Homo sapiens CSTA Cystatin-A [P01040]

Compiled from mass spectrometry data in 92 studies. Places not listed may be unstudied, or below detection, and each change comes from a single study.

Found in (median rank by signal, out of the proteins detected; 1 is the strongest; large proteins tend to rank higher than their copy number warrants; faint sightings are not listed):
- sweat; rank 5 of 920 (2 studies)
- esophageal epithelium; rank 22 of 2500 (1 study)
- buccal epithelial cells; rank 10 of 440 (1 study)
- vagina (microbial community with Homo sapiens); rank 14 of 520 (1 study)
- epidermis of skin equivalent; rank 38 of 3700 (1 study)
- gingiva; rank 34 of 1400 (1 study)
- stratum corneum; rank 40 of 1800 (2 studies, 16 to 63)
- tumor interstitial fluid; rank 46 of 2200 (1 study)
- skin epidermis; rank 29 of 240 (1 study)
- gingival crevicular fluid (Homo sapiens with microbial community); rank 100 of 2500 (1 study)
- tonsil; rank 200 of 5000 (1 study)
- epidermis; rank 110 of 1000 (5 studies, 75 to 1200)
- head and neck squamous cell carcinoma tumor; rank 340 of 9200 (1 study)
- HGEK-16 gingival keratinocytes (Homo sapiens with Aggregatibacter actinomycetemcomitans); rank 200 of 3300 (1 study)
- HGEK-16 gingival keratinocytes (Homo sapiens with Aggregatibacter aphrophilus); rank 220 of 3300 (1 study)
- sputum; rank 170 of 1800 (3 studies, 92 to 180)
- fingerprint skin; rank 32 of 57 (1 study)
- organotypic epidermis; rank 350 of 6700 (1 study)
- HGEK-16 gingival keratinocytes (Homo sapiens with Aggregatibacter aphrophilus with Aggregatibacter actinomycetemcomitans); rank 260 of 3300 (1 study)
- skin; rank 220 of 2300 (12 studies, middle half 170 to 450)
- HGEK-16 gingival keratinocytes; rank 260 of 3100 (1 study)
- skin dermal-epidermal junction; rank 150 of 920 (1 study)
- saliva; rank 130 of 640 (14 studies, middle half 49 to 230)
- municipal wastewater influent (microbial community with Homo sapiens); rank 630 of 9000 (1 study)
- cervix; rank 150 of 460 (1 study)
- saliva (microbial community with Homo sapiens); rank 250 of 1200 (2 studies, 90 to 410)
- oral squamous cell carcinoma tissue; rank 310 of 1700 (1 study)
- A431 cells; rank 470 of 3400 (2 studies, 390 to 540)
- keratinocytes; rank 510 of 4100 (4 studies, 93 to 1300)
- dermal interstitial fluid; rank 300 of 1300 (1 study)
- esophagus; rank 530 of 3400 (5 studies, 30 to 1200)
- N/TERT keratinocytes; rank 700 of 4700 (1 study)
- melanoma tumor; rank 560 of 2700 (1 study)
- wound fluid; rank 300 of 750 (1 study)
- HaCaT cells; rank 920 of 6200 (4 studies, 550 to 3600)
- skin organoid epidermis; rank 1000 of 7100 (1 study)
- OKF6/TERT1 cells; rank 890 of 4100 (1 study)
- melanoma; rank 1100 of 6100 (2 studies, 680 to 1600)
- inner foreskin; rank 360 of 580 (1 study)
- ocular surface; rank 590 of 1600 (1 study)
- oral squamous cell carcinoma; rank 1000 of 4600 (1 study)
- N/TERT-1 keratinocytes; rank 1500 of 6900 (1 study)
- U-87 MG cells; rank 2100 of 7400 (1 study)
- dental plaque (microbial community with Homo sapiens); rank 1300 of 2500 (1 study)
- lung tumor; rank 1800 of 4100 (2 studies, 1100 to 2400)
- skin tumor; rank 2000 of 3500 (2 studies, 180 to 3900)
- HepG2 cells; rank 4500 of 8700 (2 studies, 3200 to 5800)

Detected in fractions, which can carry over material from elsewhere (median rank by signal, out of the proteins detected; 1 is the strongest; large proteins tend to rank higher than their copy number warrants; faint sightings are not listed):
- skin, amyloid fibril extract; rank 42 of 1900 (1 study)
- wastewater, soluble fraction (Homo sapiens with Sus scrofa with Gallus gallus with Bos taurus with Rattus norvegicus with Mus musculus); rank 36 of 620 (1 study)
- salivary pellicle, pellicle; rank 72 of 450 (1 study)
- wound fluid, peptide fraction (<30 kDa filtrate); rank 220 of 840 (1 study)

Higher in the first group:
- human induced pluripotent stem cells differentiated into keratinocytes in culture | passage 0 vs day 17 of differentiation | 2.1-fold (n=5)
- saliva of adults with stage III grade C periodontitis | 1 month after non-surgical periodontal treatment vs before treatment | 1.8-fold (n=10)
- saliva of adults with stage III grade C periodontitis | 6 months after non-surgical periodontal treatment vs before treatment | 1.6-fold (n=10)
- skin tape strips from adults with moderate-to-severe atopic dermatitis, abrocitinib arm | abrocitinib 4 weeks vs before treatment, lesional skin | 2.4-fold (n=11)
- 0.2 µm-filtered soluble fraction of 24-h composite wastewater from the inlets of 10 wastewater treatment plants in Catalonia | April vs December sampling | 1.6-fold (n=10)

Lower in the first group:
- esophageal biopsies from people | active eosinophilic esophagitis vs controls without active disease | 2.8-fold (n=15)
- esophageal biopsies from humans | Barrett's esophagus vs normal esophagus | 39-fold (n=5)
- formalin-fixed paraffin-embedded non-small cell lung cancer tissue | lung adenocarcinoma vs squamous cell carcinoma | 3.1-fold (n=14)
- sputum of adults and adolescents | primary ciliary dyskinesia vs cystic fibrosis before therapy | 2-fold (n=29)
- 0.2 µm-filtered soluble fraction of 24-h composite wastewater from the inlets of 10 wastewater treatment plants in Catalonia | July vs December sampling | 2.3-fold (n=10)

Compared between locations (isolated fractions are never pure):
- Homo sapiens | cultured fibroblasts vs cultured keratinocytes | quantified only in keratinocytes (n=5)